== At3g01060 – Lysine-tRNA ligase, Arabidopsis thaliana ==

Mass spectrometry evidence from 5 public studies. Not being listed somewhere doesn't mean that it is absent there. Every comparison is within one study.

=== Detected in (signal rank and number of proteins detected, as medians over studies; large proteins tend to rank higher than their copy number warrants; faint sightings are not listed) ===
whole plant: #1900 of 7500 (2 studies, 1500 to 2200)

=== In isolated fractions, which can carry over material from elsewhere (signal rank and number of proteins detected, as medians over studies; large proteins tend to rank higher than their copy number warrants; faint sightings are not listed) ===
leaf nuclei, nuclear extract: #350 of 1600 (1 study)

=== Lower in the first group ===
leaves of 28-day-old Arabidopsis thaliana plants; pNHP1 line vs wild type: 1.8x (n=3)
leaves of 28-day-old Arabidopsis thaliana plants; pNHP2 line vs wild type: 1.6x (n=3)

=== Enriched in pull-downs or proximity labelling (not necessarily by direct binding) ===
streptavidin pull-downs from 7-day-old Arabidopsis thaliana seedlings expressing TurboID-Venus-ROP6 vs streptavidin pull-downs from 7-day-old Arabidopsis thaliana seedlings expressing TurboID-YFP; TurboID-ROP6 pull-down vs TurboID-YFP alone, both IAA-treated: 3.4x (n=3)